## Danio rerio hagh (Hydroxyacylglutathione hydrolase, mitochondrial)

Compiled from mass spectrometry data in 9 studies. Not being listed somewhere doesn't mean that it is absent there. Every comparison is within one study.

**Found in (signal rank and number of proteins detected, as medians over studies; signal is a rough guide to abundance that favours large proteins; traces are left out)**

* retina: rank 180 of 1300 (1 study)
* liver: rank 450 of 5200 (1 study)
* larval trunk: rank 900 of 5700 (1 study)
* brain: rank 380 of 800 (1 study)
* ventricle: rank 1600 of 5000 (1 study)
* sperm: rank 1600 of 4700 (1 study)
* atrium: rank 1700 of 5300 (1 study)
* larva: rank 1800 of 6000 (1 study)
* eye: rank 1300 of 2700 (1 study)
* PAC2 cells: rank 2500 of 6400 (1 study)

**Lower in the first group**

* day 28 (late stationary phase) vs day 4 (early exponential phase) [zebrafish PAC2 embryonic cell line cultured cells]: 1.6x (n=3)

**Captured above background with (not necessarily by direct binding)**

* AHA-labeled (4 mM, 48 h) vs unlabeled control [BONCAT (DBCO-agarose click) pull-downs from whole zebrafish larvae]: 7.7x (n=3)